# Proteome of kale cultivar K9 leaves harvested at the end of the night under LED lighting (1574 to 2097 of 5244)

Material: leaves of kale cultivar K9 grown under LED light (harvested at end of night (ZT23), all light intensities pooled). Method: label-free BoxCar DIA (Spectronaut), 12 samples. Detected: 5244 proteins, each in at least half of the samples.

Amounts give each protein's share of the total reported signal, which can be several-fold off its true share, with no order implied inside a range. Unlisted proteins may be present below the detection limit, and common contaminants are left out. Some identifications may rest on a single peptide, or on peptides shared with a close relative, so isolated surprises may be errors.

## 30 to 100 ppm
- A0A0D2ZPL2, Endoplasmic reticulum transmembrane protein
- A0A0D2ZPU3, V-SNARE domain-containing protein
- A0A0D2ZQ12, MOSC domain-containing protein
- A0A0D2ZQ43, RRM domain-containing protein
- A0A0D2ZQS7, Uncharacterized protein
- A0A0D2ZRQ0, Outer envelope pore protein 24B, chloroplastic
- A0A0D2ZS27, 3-oxoacyl-[acyl-carrier-protein] reductase
- A0A0D2ZTD1, Uncharacterized protein
- A0A0D2ZTX3, 14_3_3 domain-containing protein
- A0A0D2ZTZ5, Lipoxygenase
- A0A0D2ZU29, EF-hand domain-containing protein
- A0A0D2ZUC2, AtTam37 zinc finger domain-containing protein
- A0A0D2ZV87, RPW8 domain-containing protein
- A0A0D2ZW45, Phosphatase PP2A regulatory subunit A/Splicing factor 3B subunit 1-like HEAT repeat domain-containing protein
- A0A0D2ZWG5, Aldedh domain-containing protein
- A0A0D2ZXN0, AB hydrolase-1 domain-containing protein
- A0A0D2ZZX4, Sinigrinase
- A0A0D3A0S6, N-acyl-L-amino-acid amidohydrolase
- A0A0D3A0T1, Geranylgeranyl pyrophosphate synthase
- A0A0D3A156, Phosphoenolpyruvate carboxykinase (ATP)
- A0A0D3A181, RNase III domain-containing protein
- A0A0D3A1D0, red chlorophyll catabolite reductase
- A0A0D3A1G2, Geranylgeranyl pyrophosphate synthase
- A0A0D3A1H2, RRM domain-containing protein
- A0A0D3A1Y6, 30S ribosomal protein S16
- A0A0D3A231, V-type proton ATPase subunit H
- A0A0D3A271, Costars domain-containing protein
- A0A0D3A281, Uncharacterized protein
- A0A0D3A285, Histone deacetylase
- A0A0D3A2C4, Epimerase domain-containing protein
- A0A0D3A2P2, DUF2012 domain-containing protein
- A0A0D3A2X9, Aspartate--tRNA ligase
- A0A0D3A311, Carboxypeptidase
- A0A0D3A376, HP domain-containing protein
- A0A0D3A3C1, Protein kinase domain-containing protein
- A0A0D3A3X1, M20_dimer domain-containing protein
- A0A0D3A3X5, Uncharacterized protein
- A0A0D3A4E1, Vps54 domain-containing protein
- A0A0D3A4N2, FAD-binding PCMH-type domain-containing protein
- A0A0D3A4W0, BAG domain-containing protein
- A0A0D3A4Z4, Peptide-methionine (R)-S-oxide reductase
- A0A0D3A533, BAH domain-containing protein
- A0A0D3A5J3, Short-chain dehydrogenase TIC 32, chloroplastic
- A0A0D3A5S5, SUN domain-containing protein
- A0A0D3A5Z5, Uncharacterized protein
- A0A0D3A625, MI domain-containing protein
- A0A0D3A627, PCI domain-containing protein
- A0A0D3A630, Phytocyanin domain-containing protein
- A0A0D3A636, Thylakoid lumenal 17.9 kDa protein, chloroplastic
- A0A0D3A6C1, Pre-mRNA cleavage factor Im 25 kDa subunit
- A0A0D3A6C9, Rieske domain-containing protein
- A0A0D3A6E4, Calmodulin-binding protein
- A0A0D3A6I2, Glycylpeptide N-tetradecanoyltransferase
- A0A0D3A6P6, DEK_C domain-containing protein
- A0A0D3A6W8, Usp domain-containing protein
- A0A0D3A6Z4, Phytocyanin domain-containing protein
- A0A0D3A749, CS domain-containing protein
- A0A0D3A7M6, NADH-u_ox-rdase domain-containing protein
- A0A0D3A7N7, Smr domain-containing protein
- A0A0D3A7R3, Importin subunit alpha
- A0A0D3A7S3, Shikimate O-hydroxycinnamoyltransferase
- A0A0D3A7W8, At4g15545-like C-terminal domain-containing protein
- A0A0D3A806, Glycosyltransferase
- A0A0D3A857, 1,2-dihydroxy-3-keto-5-methylthiopentene dioxygenase
- A0A0D3A9A8, Protein kinase domain-containing protein
- A0A0D3A9F0, Pentacotripeptide-repeat region of PRORP domain-containing protein
- A0A0D3A9W3, Proteasome subunit beta
- A0A0D3AA76, Pyruvate dehydrogenase E1 component subunit alpha
- A0A0D3AAB4, protein-disulfide reductase
- A0A0D3AAU3, Dolichyl-diphosphooligosaccharide--protein glycosyltransferase subunit 3B
- A0A0D3AAU8, TPT domain-containing protein
- A0A0D3AB15, Adenosylhomocysteinase
- A0A0D3AC03, LRRNT_2 domain-containing protein
- A0A0D3AC82, RNA helicase
- A0A0D3ACH7, Protein kinase domain-containing protein
- A0A0D3ACP2, WD_REPEATS_REGION domain-containing protein
- A0A0D3ACW4, Stress-response A/B barrel domain-containing protein
- A0A0D3AD15, CTLH domain-containing protein
- A0A0D3ADJ1, MORF/ORRM1/DAG-like MORF domain-containing protein
- A0A0D3ADS7, LsmAD domain-containing protein
- A0A0D3AE69, CTP synthase
- A0A0D3AEI6, Clathrin heavy chain
- A0A0D3AF23, DUF642 domain-containing protein
- A0A0D3AF45, Small nuclear ribonucleoprotein Sm D1
- A0A0D3AFH4, Uncharacterized protein
- A0A0D3AFR5, CCT-theta
- A0A0D3AFY6, C3H1-type domain-containing protein
- A0A0D3AG16, 6-phosphogluconate dehydrogenase, decarboxylating
- A0A0D3AHP2, 40S ribosomal protein S28
- A0A0D3AHX7, Folylpolyglutamate synthase
- A0A0D3AI31, Glutamate dehydrogenase
- A0A0D3AI55, t-SNARE coiled-coil homology domain-containing protein
- A0A0D3AIM5, Malic enzyme
- A0A0D3AIM6, GRAM domain-containing protein
- A0A0D3AIN7, SUI1 domain-containing protein
- A0A0D3AJB4, CRM domain-containing protein
- A0A0D3AJB9, Acetohydroxy-acid synthase small subunit
- A0A0D3AJC3, Thioredoxin domain-containing protein
- A0A0D3AJD4, Protein kinase domain-containing protein
- A0A0D3AJD5, ABC transporter domain-containing protein
- A0A0D3AJE8, Protein kinase domain-containing protein
- A0A0D3AJG7, 15-cis-phytoene synthase
- A0A0D3AJJ9, GPI inositol-deacylase
- A0A0D3AJX7, non-specific serine/threonine protein kinase
- A0A0D3AKC3, HTH La-type RNA-binding domain-containing protein
- A0A0D3AKC5, EF-hand domain-containing protein
- A0A0D3ALH3, Transmembrane protein
- A0A0D3ALM8, F-box domain-containing protein
- A0A0D3ALU9, HATPase_c domain-containing protein
- A0A0D3AM61, NAD(P)H dehydrogenase (quinone)
- A0A0D3AMK3, PABS domain-containing protein
- A0A0D3AMP0, Uncharacterized protein
- A0A0D3AMQ7, Prolyl-tRNA synthetase
- A0A0D3ANB9, Glutamine synthetase
- A0A0D3AP03, alpha-D-xyloside xylohydrolase
- A0A0D3APN7, Glycosyl transferase family 3 domain-containing protein
- A0A0D3APR5, Bet_v_1 domain-containing protein
- A0A0D3APX2, Aminotran_1_2 domain-containing protein
- A0A0D3AQ02, CRAL-TRIO domain-containing protein
- A0A0D3ARE7, Methyltransf_11 domain-containing protein
- A0A0D3ASC4, Protein kinase domain-containing protein
- A0A0D3ASK5, Serine/threonine-protein phosphatase
- A0A0D3AT05, Glutathione peroxidase
- A0A0D3AUC8, NB-ARC domain-containing protein
- A0A0D3AUT9, ATP-synt_DE_N domain-containing protein
- A0A0D3AVP7, Nodulin-related protein 1
- A0A0D3AVS4, Sm domain-containing protein
- A0A0D3AVU4, Proteasome assembly chaperone 1
- A0A0D3AW54, Cytochrome c domain-containing protein
- A0A0D3AWR2, Metalloenzyme domain-containing protein
- A0A0D3AX01, Uncharacterized protein
- A0A0D3AX58, FAS1 domain-containing protein
- A0A0D3AX68, Nop domain-containing protein
- A0A0D3AX95, Seryl-tRNA synthetase
- A0A0D3AXA2, Histone H2A
- A0A0D3AXE5, Sinigrinase
- A0A0D3AYE9, Plasma membrane ATPase
- A0A0D3AYJ1, Gamma carbonic anhydrase-like 1, mitochondrial
- A0A0D3AYT0, UspA domain-containing protein
- A0A0D3AYW2, Protein RALF-like 34
- A0A0D3AZ97, Macrophage migration inhibitory factor family protein
- A0A0D3AZA1, Ferritin
- A0A0D3AZF8, RRM domain-containing protein
- A0A0D3AZJ1, Isocitrate dehydrogenase
- A0A0D3B024, LRRNT_2 domain-containing protein
- A0A0D3B098, Succinate--CoA ligase
- A0A0D3B0D5, Uncharacterized protein
- A0A0D3B0M1, Beta-adaptin-like protein
- A0A0D3B0W2, Selenoprotein O
- A0A0D3B0Y5, Oligomycin sensitivity conferral protein
- A0A0D3B124, Mitochondrial phosphate transporter
- A0A0D3B2P6, NAD(P)-bd_dom domain-containing protein
- A0A0D3B2W3, Lipocln_cytosolic_FA-bd_dom domain-containing protein
- A0A0D3B372, Pyruvate kinase
- A0A0D3B3J8, Uncharacterized protein
- A0A0D3B3K0, PHB domain-containing protein
- A0A0D3B3K3, Glycosyltransferase
- A0A0D3B3N4, Glutamine amidotransferase type-2 domain-containing protein
- A0A0D3B3R3, Protein-serine/threonine phosphatase
- A0A0D3B3T1, Tryptophanyl-tRNA synthetase
- A0A0D3B3X3, Alcohol dehydrogenase-like C-terminal domain-containing protein
- A0A0D3B449, WD_REPEATS_REGION domain-containing protein
- A0A0D3B450, RanBD1 domain-containing protein
- A0A0D3B4P2, Uncharacterized protein
- A0A0D3B4S7, Apoptosis inhibitor 5
- A0A0D3B5B5, Uncharacterized protein
- A0A0D3B5I8, Acetyl-CoA carboxytransferase
- A0A0D3B5T7, NAD(P)-binding domain-containing protein
- A0A0D3B5V1, Jacalin-type lectin domain-containing protein
- A0A0D3B650, Uncharacterized protein
- A0A0D3B699, Thioredoxin reductase
- A0A0D3B6N0, 4-hydroxy-tetrahydrodipicolinate reductase
- A0A0D3B6X5, Phosphomannomutase
- A0A0D3B746, Protein disulfide-isomerase
- A0A0D3B771, glutathione transferase
- A0A0D3B791, DUF295 domain-containing protein
- A0A0D3B7J7, Retrotransposon gag domain-containing protein
- A0A0D3B7R1, Aspartyl aminopeptidase
- A0A0D3B8D8, Serine/threonine-protein phosphatase 2A activator
- A0A0D3B8P7, Elongation factor Tu
- A0A0D3B8T1, Glutathione transferase
- A0A0D3B8Y9, S-adenosylmethionine synthase
- A0A0D3B8Z0, Protein translocase subunit SecA
- A0A0D3B954, Malic enzyme
- A0A0D3B963, Aquaporin
- A0A0D3B9A5, Uncharacterized protein
- A0A0D3B9D8, UDP-arabinopyranose mutase
- A0A0D3B9L4, Response regulatory domain-containing protein
- A0A0D3B9U0, TPR_REGION domain-containing protein
- A0A0D3B9Z2, Shikimate dehydrogenase
- A0A0D3BAA5, Clathrin heavy chain
- A0A0D3BB64, Uncharacterized protein
- A0A0D3BB71, Acetyltransferase component of pyruvate dehydrogenase complex
- A0A0D3BB77, TPR_REGION domain-containing protein
- A0A0D3BBD8, Phosphoenolpyruvate carboxylase
- A0A0D3BBP6, Dihydrolipoyl dehydrogenase
- A0A0D3BCE8, non-specific serine/threonine protein kinase
- A0A0D3BCR6, Prefoldin subunit 2
- A0A0D3BCU9, Pyruvate kinase
- A0A0D3BD20, 3-hydroxyisobutyryl-CoA hydrolase
- A0A0D3BDB5, AMP-binding domain-containing protein
- A0A0D3BDJ7, Proteasome subunit alpha type
- A0A0D3BDR4, Basic secretory protease
- A0A0D3BEK2, Mitochondrial outer membrane protein porin 2-like
- A0A0D3BEL3, RuvB-like helicase
- A0A0D3BEX1, Asparagine synthase (glutamine-hydrolyzing)
- A0A0D3BF93, 3'(2'),5'-bisphosphate nucleotidase
- A0A0D3BFL7, Nucleobase-ascorbate transporter 6
- A0A0D3BG01, Calnexin homolog
- A0A0D3BGY1, Nicalin
- A0A0D3BHB8, Isovaleryl-CoA dehydrogenase, mitochondrial
- A0A0D3BHY9, Major facilitator superfamily (MFS) profile domain-containing protein
- A0A0D3BI14, 14_3_3 domain-containing protein
- A0A0D3BIK4, GRAM domain-containing protein
- A0A0D3BIR7, PCI domain-containing protein
- A0A0D3BIW1, Lipase_GDSL domain-containing protein
- A0A0D3BJ61, CNNM transmembrane domain-containing protein
- A0A0D3BJ73, Histidine--tRNA ligase
- A0A0D3BJ90, VWFA domain-containing protein
- A0A0D3BJB3, Fructose-bisphosphate aldolase
- A0A0D3BJH3, Uncharacterized protein
- A0A0D3BJQ2, Enoyl reductase (ER) domain-containing protein
- A0A0D3BJY4, Xaa-Pro aminopeptidase
- A0A0D3BK40, Ribosomal_TL5_C domain-containing protein
- A0A0D3BK76, Aconitate hydratase
- A0A0D3BKH0, Pectin acetylesterase
- A0A0D3BKK8, SET domain-containing protein
- A0A0D3BLH7, Trans-caffeoyl-CoA 3-O-methyltransferase
- A0A0D3BLK5, Fatty acyl-CoA reductase
- A0A0D3BM52, Carboxypeptidase
- A0A0D3BMD8, ATP-dependent Clp protease proteolytic subunit
- A0A0D3BMV8, Phosphoenolpyruvate carboxylase
- A0A0D3BN13, Aldedh domain-containing protein
- A0A0D3BNC7, Uncharacterized protein
- A0A0D3BNS7, Importin N-terminal domain-containing protein
- A0A0D3BPF0, Citrate synthase
- A0A0D3BPX8, Calycin-like protein
- A0A0D3BQ64, Peroxisomal biogenesis factor 11 family protein
- A0A0D3BQN5, UVR domain-containing protein
- A0A0D3BQZ1, AMP deaminase
- A0A0D3BR95, Ribosomal_S7 domain-containing protein
- A0A0D3BRA5, Uncharacterized protein
- A0A0D3BRL3, AB hydrolase-1 domain-containing protein
- A0A0D3BRQ8, Protein MOR1
- A0A0D3BRU3, Amidohydro-rel domain-containing protein
- A0A0D3BS51, AAA domain-containing protein
- A0A0D3BST6, PDZ domain-containing protein
- A0A0D3BSV1, VOC domain-containing protein
- A0A0D3BTD8, Protein kinase domain-containing protein
- A0A0D3BTL1, PPM-type phosphatase domain-containing protein
- A0A0D3BTS9, ThiC-associated domain-containing protein
- A0A0D3BTT7, Tubulin beta chain
- A0A0D3BUR1, Cysteine protease
- A0A0D3BUR6, PCI domain-containing protein
- A0A0D3BUT4, Proteasome subunit alpha type
- A0A0D3BVE6, 60S ribosomal protein L3
- A0A0D3BW42, Chalcone_isomerase domain-containing protein
- A0A0D3BY45, Uncharacterized protein
- A0A0D3BYN4, Rubredoxin-like domain-containing protein
- A0A0D3BZ70, mRNA cap-binding protein
- A0A0D3BZE3, LOW protein: ammonium transporter 1-like protein
- A0A0D3BZM6, 14_3_3 domain-containing protein
- A0A0D3C059, Glutaredoxin domain-containing protein
- A0A0D3C0Y3, Signal sequence receptor subunit alpha
- A0A0D3C0Z9, V-type proton ATPase subunit a
- A0A0D3C103, SUMO-activating enzyme subunit
- A0A0D3C165, Uncharacterized protein
- A0A0D3C1U0, Uncharacterized protein
- A0A0D3C1Y8, Cytochrome b5 heme-binding domain-containing protein
- A0A0D3C265, K Homology domain-containing protein
- A0A0D3C283, Protein kinase domain-containing protein
- A0A0D3C2E3, Ribosomal protein
- A0A0D3C2I5, Superoxide dismutase
- A0A0D3C2Q1, Membrane insertase YidC/Oxa/ALB C-terminal domain-containing protein
- A0A0D3C2U1, 3-oxoacyl-[acyl-carrier-protein] reductase
- A0A0D3C3D3, Uncharacterized protein
- A0A0D3C443, NAD(P)-bd_dom domain-containing protein
- A0A0D3C4G4, Tr-type G domain-containing protein
- A0A0D3C4W8, Neutral ceramidase
- A0A0D3C500, Non-specific lipid-transfer protein
- A0A0D3C5D1, S1 motif domain-containing protein
- A0A0D3C5K2, Methyltransf_11 domain-containing protein
- A0A0D3C5N4, Calcium-transporting ATPase
- A0A0D3C660, thiocyanate methyltransferase
- A0A0D3C665, 6,7-dimethyl-8-ribityllumazine synthase
- A0A0D3C6S2, Protein CHLORORESPIRATORY REDUCTION 6, chloroplastic
- A0A0D3C6S3, Protease Do-like PDZ domain-containing protein
- A0A0D3C6U6, RCK N-terminal domain-containing protein
- A0A0D3C6V1, Subtilisin-like protease
- A0A0D3C6W3, Uncharacterized protein
- A0A0D3C6Y6, Clu domain-containing protein
- A0A0D3C730, Translocase of chloroplast
- A0A0D3C7G3, Subtilisin-like protease SBT1.2
- A0A0D3C7I8, Malate dehydrogenase
- A0A0D3C7J7, Uncharacterized protein
- A0A0D3C8V3, PseudoU_synth_1 domain-containing protein
- A0A0D3C8V9, Glycinamide ribonucleotide synthetase
- A0A0D3C9H2, Proteasome endopeptidase complex
- A0A0D3C9N4, EF-hand domain-containing protein
- A0A0D3CAK4, CTLH domain-containing protein
- A0A0D3CAU9, NAD(P)-binding domain-containing protein
- A0A0D3CAX0, UDP-glucose 4,6-dehydratase
- A0A0D3CB04, Aminotran_1_2 domain-containing protein
- A0A0D3CB40, Serine/threonine-protein phosphatase 2A 55 kDa regulatory subunit B
- A0A0D3CB83, Actin-related protein 4
- A0A0D3CB87, DYW domain-containing protein
- A0A0D3CB93, Ribosomal_L6e_N domain-containing protein
- A0A0D3CBA3, O-phosphoserine phosphohydrolase
- A0A0D3CBT2, Acyl-activating enzyme 1, peroxisomal
- A0A0D3CBT4, Small nuclear ribonucleoprotein Sm D3
- A0A0D3CCG0, CRAL-TRIO domain-containing protein
- A0A0D3CCN6, Ribosomal_L18e/L15P domain-containing protein
- A0A0D3CDN4, NAD(P)-bd_dom domain-containing protein
- A0A0D3CDW4, Alba domain-containing protein
- A0A0D3CDX9, Methyltransferase
- A0A0D3CEM7, Prefoldin subunit 6
- A0A0D3CES3, EF1_GNE domain-containing protein
- A0A0D3CEX0, Ferredoxin--NADP reductase, chloroplastic
- A0A0D3CEZ4, CRAL-TRIO domain-containing protein
- A0A0D3CF43, Inositol-1-monophosphatase
- A0A0D3CF48, Aspartokinase
- A0A0D3CF52, Protein argonaute 2-like
- A0A0D3CFI5, Uncharacterized protein
- A0A0D3CFR1, RRM domain-containing protein
- A0A0D3CH25, Sulfate adenylyltransferase
- A0A0D3CHP6, DUF2470 domain-containing protein
- A0A0D3CJJ5, Glycosyltransferase
- A0A0D3CJS6, Phospholipase D
- A0A0D3CJT5, Lipoyl-binding domain-containing protein
- A0A0D3CKD3, TPR_REGION domain-containing protein
- A0A0D3CKK0, Glucan endo-1,3-beta-D-glucosidase
- A0A0D3CKZ0, GTP-binding protein EngA
- A0A0D3CKZ2, Aha1_N domain-containing protein
- A0A0D3CLC5, AB hydrolase-1 domain-containing protein
- A0A0D3CLE1, HMA domain-containing protein
- A0A0D3CLG9, ArsA_ATPase domain-containing protein
- A0A0D3CLQ2, TOG domain-containing protein
- A0A0D3CLS9, Importin N-terminal domain-containing protein
- A0A0D3CM61, Pectate lyase
- A0A0D3CMF0, Glutaredoxin-dependent peroxiredoxin
- A0A0D3CMQ7, PALP domain-containing protein
- A0A0D3CMU8, Lipase_GDSL domain-containing protein
- A0A0D3CMZ6, Polynucleotide phosphorylase 1
- A0A0D3CN07, Uncharacterized protein
- A0A0D3CNC4, Sieve element occlusion N-terminal domain-containing protein
- A0A0D3CNG9, Cystathionine gamma-synthase
- A0A0D3CNR6, Beta-galactosidase
- A0A0D3CNW6, 3Beta_HSD domain-containing protein
- A0A0D3CPB9, Signal recognition particle 54 kDa protein
- A0A0D3CPI3, Polyadenylate-binding protein
- A0A0D3CQ70, CAAD domain-containing protein
- A0A0D3CQH0, Histone H2A
- A0A0D3CQZ0, AAI domain-containing protein
- A0A0D3CRC9, RanBD1 domain-containing protein
- A0A0D3CSE8, Methyltransf_11 domain-containing protein
- A0A0D3CSR8, W2 domain-containing protein
- A0A0D3CTT3, OMPdecase
- A0A0D3CTW2, Chlorophyll a-b binding protein, chloroplastic
- A0A0D3CU38, 40S ribosomal protein S26
- A0A0D3CUB0, Glucan endo-1,3-beta-D-glucosidase
- A0A0D3CUN7, Uncharacterized protein
- A0A0D3CUV2, Sm domain-containing protein
- A0A0D3CV23, C2 domain-containing protein
- A0A0D3CVI5, Uncharacterized protein
- A0A0D3CVM4, Glycerol kinase
- A0A0D3CVR6, Nudix hydrolase domain-containing protein
- A0A0D3CVW6, Uncharacterized protein
- A0A0D3CW61, AMP-binding domain-containing protein
- A0A0D3CWB1, 5-formyltetrahydrofolate cyclo-ligase
- A0A0D3CWI0, Ornithine transcarbamylase
- A0A0D3CWV5, phosphoethanolamine N-methyltransferase
- A0A0D3CY86, Ubiquitin carboxyl-terminal hydrolase
- A0A0D3CZA0, Methyltransf_11 domain-containing protein
- A0A0D3CZY7, protein-tyrosine-phosphatase
- A0A0D3D0I4, Peptidase S49 domain-containing protein
- A0A0D3D0S5, Pathogenesis-related protein 5-like
- A0A0D3D0Z2, Tubulin beta chain
- A0A0D3D140, Cyclin N-terminal domain-containing protein
- A0A0D3D149, Outer envelope pore protein 21B, chloroplastic
- A0A0D3D1L1, Uncharacterized protein
- A0A0D3D1T5, Peptidase C14 caspase domain-containing protein
- A0A0D3D2L9, WD_REPEATS_REGION domain-containing protein
- A0A0D3D2W8, CpSecY
- A0A0D3D2X3, Expansin-like EG45 domain-containing protein
- A0A0D3D340, Inorganic diphosphatase
- A0A0D3D4D6, Methylthioribose-1-phosphate isomerase
- A0A0D3D5Q9, CRAL-TRIO domain-containing protein
- A0A0D3D6G3, Uncharacterized protein
- A0A0D3D6Z0, Pyruvate dehydrogenase E1 component subunit alpha
- A0A0D3D7Q6, NAC-A/B domain-containing protein
- A0A0D3D851, Subtilisin-like protease
- A0A0D3D8S6, GST C-terminal domain-containing protein
- A0A0D3D9S7, Uncharacterized protein
- A0A0D3DA04, CTP_transf_like domain-containing protein
- A0A0D3DB06, Uncharacterized protein
- A0A0D3DB12, Tonoplast intrinsic protein
- A0A0D3DB23, Gp_dh_N domain-containing protein
- A0A0D3DBS3, Glyoxalase_6 domain-containing protein
- A0A0D3DBW9, 5'-nucleotidase
- A0A0D3DD51, Starch synthase, chloroplastic/amyloplastic
- A0A0D3DDE7, Protein CHAPERONE-LIKE PROTEIN OF POR1, chloroplastic
- A0A0D3DEG8, Heat shock 70 kDa protein 17
- A0A0D3DEJ8, Beta-amylase
- A0A0D3DEK7, L-lactate dehydrogenase
- A0A0D3DF59, Plasma membrane-associated cation-binding protein 1
- A0A0D3DFK1, Glutamate--cysteine ligase
- A0A0D3DG82, Arginyl-tRNA synthetase
- A0A0D3DGI6, Clu domain-containing protein
- A0A0D3DH75, NAD(P)-bd_dom domain-containing protein
- A0A0D3DHR5, Subtilisin-like protease
- A0A0D3DHY7, Aldehyde dehydrogenase
- A0A0D3DIG7, Peptidyl-prolyl cis-trans isomerase
- A0A0D3DIM9, Sm-like protein LSM2
- A0A0D3DIU0, Methyltransferase
- A0A0D3DJD8, Uncharacterized protein
- A0A0D3DJU2, Signal recognition particle 19 kDa protein
- A0A0D3DKG5, GrpE protein homolog
- A0A0D3DKH5, Acetyl-CoA carboxylase
- A0A0D3DKX9, Glycerol-3-phosphate acyltransferase, chloroplastic
- A0A0D3DKY7, Phosphoribulokinase
- A0A0D3DLN8, Methanethiol oxidase
- A0A0D3DLW1, Sinigrinase
- A0A0D3DM77, AMPKBI domain-containing protein
- A0A0D3DNB1, Single-stranded DNA binding protein Ssb-like OB fold domain-containing protein
- A0A0D3DNJ5, CBS domain-containing protein
- A0A0D3DNR9, Phosphoglycerate mutase (2,3-diphosphoglycerate-independent)
- A0A0D3DP68, starch synthase
- A0A0D3DP75, Dihydrolipoyllysine-residue succinyltransferase
- A0A0D3DP78, Peptidase A1 domain-containing protein
- A0A0D3DPA5, Aspartate-semialdehyde dehydrogenase
- A0A0D3DPD5, RNA helicase
- A0A0D3DPL0, Uncharacterized protein
- A0A0D3DPN9, Single-stranded DNA-binding protein WHY1, chloroplastic
- A0A0D3DPQ6, Purple acid phosphatase
- A0A0D3DPX1, ACT domain-containing protein ACR
- A0A0D3DQ37, Nascent polypeptide-associated complex subunit beta
- A0A0D3DQ96, Uncharacterized protein
- A0A0D3DR40, Glyco_transf_20 domain-containing protein
- A0A0D3DR84, Methyltransferase
- A0A0D3DRA8, B12D protein
- A0A0D3DRC7, Probable Ufm1-specific protease
- A0A0D3DRJ8, Peroxidase
- A0A0D3DS71, ATP synthase subunit d, mitochondrial
- A0A0D3DT23, Tryptophan synthase
- A0A0D3DTG9, Sedoheptulose-1,7-bisphosphatase, chloroplastic
- A0A0D3DTH7, Peptidyl-prolyl cis-trans isomerase
- A0A0D3DTJ8, tRNA (guanine(37)-N1)-methyltransferase
- A0A0D3DTK0, Eukaryotic translation initiation factor 3 subunit C
- A0A0D3DTM0, Alpha-galactosidase
- A0A0D3DTW7, Eukaryotic translation initiation factor 3 subunit E
- A0A0D3DTZ6, AA_kinase domain-containing protein
- A0A0D3DU71, Ketol-acid reductoisomerase
- A0A0D3DUS5, 3-oxoacyl-[acyl-carrier-protein] reductase
- A0A0D3DV16, Prolyl-tRNA synthetase
- A0A0D3DVG6, UTP-monosaccharide-1-phosphate uridylyltransferase
- A0A0D3DVL0, TF-B3 domain-containing protein
- A0A0D3DVY9, RCK N-terminal domain-containing protein
- A0A0D3DWA5, Uncharacterized protein
- A0A0D3DWU7, Aminotran_1_2 domain-containing protein
- A0A0D3DX16, Uncharacterized protein
- A0A0D3DXT1, Thylakoid lumenal protein TL20.3, chloroplastic
- A0A0D3DY71, Biotin carboxylase
- A0A0D3DYF2, Photosystem I subunit O
- A0A0D3E036, CULLIN_2 domain-containing protein
- A0A0D3E190, CBM20 domain-containing protein
- A0A0D3E193, MATH domain-containing protein
- A0A0D3E1F7, Ribosom_S30AE_C domain-containing protein
- A0A0D3E1R9, Inositol polyphosphate multikinase
- A0A0D3E1T3, RNA helicase
- A0A0D3E296, 4-alpha-glucanotransferase
- A0A0D3E2A8, Uncharacterized protein
- A0A0D3E2D9, Protein CROWDED NUCLEI 4
- A0A0D3E2E7, Thioredoxin domain-containing protein
- A0A0D3E2H1, Subtilisin-like protease
- A0A0D3E2H4, Subtilisin-like protease
- A0A0D3E351, Thioredoxin reductase
- A0A0D3E498, Pentatricopeptide repeat-containing protein
- A0A0D3E4F1, 2-C-methyl-D-erythritol 2,4-cyclodiphosphate synthase
- A0A0D3E4F7, ADP-ribosyl cyclase/cyclic ADP-ribose hydrolase
- A0A0D3E5N1, ATP phosphoribosyltransferase
- A0A0D3E5U4, Calreticulin
- A0A0D3E680, Malate dehydrogenase
- A0A0D3E695, Electron transfer flavoprotein subunit beta
- A0A0D3E6A7, DUF3700 domain-containing protein
- A0A0D3E6G0, Eukaryotic translation initiation factor 3 subunit D
- A0A0D3E6Y9, Mitochondrial carnitine/acylcarnitine carrier-like protein
- A0A0D3E746, Nucleoside diphosphate kinase
- A0A0D3E7A7, Acetyl-CoA C-acetyltransferase
- A0A0D3E7S9, Sulfotransferase
- A0A0D3E813, 4-coumarate--CoA ligase
- A0A0D3E868, Uncharacterized protein
- A0A0D3E8D9, Ribonucloprotein
- A0A0D3E8I0, L-ascorbate peroxidase
- A0A0D3E8Y0, Large ribosomal subunit protein uL6 alpha-beta domain-containing protein
- A0A0D3E991, Beta-adaptin-like protein
- A0A0D3E9G1, Clp R domain-containing protein
- A0A0D3EA61, Subtilisin-like protease
- A0A0D3EAE6, HATPase_c domain-containing protein
- A0A0D3EAQ8, Aldo_ket_red domain-containing protein
- A0A0D3EAU2, Probable bifunctional methylthioribulose-1-phosphate dehydratase/enolase-phosphatase E1
- A0A0D3EAX6, Uncharacterized protein
- A0A0D3EB98, Uncharacterized protein
- A0A0D3EBU1, Profilin
- A0A0D3EC22, ENTH domain-containing protein
- A0A0D3EDB9, Stress-response A/B barrel domain-containing protein
- A0A0D3EDG5, Uncharacterized protein
- A0A0D3EDI3, J domain-containing protein
- A0A0D3EDK0, Homoserine dehydrogenase
- A0A0D3EDL5, eIF2B_5 domain-containing protein
- A0A0D3EDP7, 20 kDa chaperonin, chloroplastic
- A0A0D3EE37, Glucose-1-phosphate adenylyltransferase
- A0A0D3EEN5, FAD-binding FR-type domain-containing protein
- A0A0D3EF05, Glutamine synthetase
- A0A0D3EFA9, UDP-glucose 6-dehydrogenase
- A0A0D3EG34, diaminopimelate decarboxylase
- A0A0D3EGE9, Fn3_like domain-containing protein
- A0A0D3EGT4, Fe2OG dioxygenase domain-containing protein
- A0A0D3EHQ5, Coatomer subunit delta
- A0A0D3EHQ6, SUN domain-containing protein
- A0A0D3EHT2, K Homology domain-containing protein
- A0A0D3EI22, GST N-terminal domain-containing protein
- A0A0D3EI43, 1,4-alpha-glucan branching enzyme
- A0A0D3EI99, Tho1_MOS11_C domain-containing protein
- LSM8, U6 snRNA-associated Sm-like protein LSm8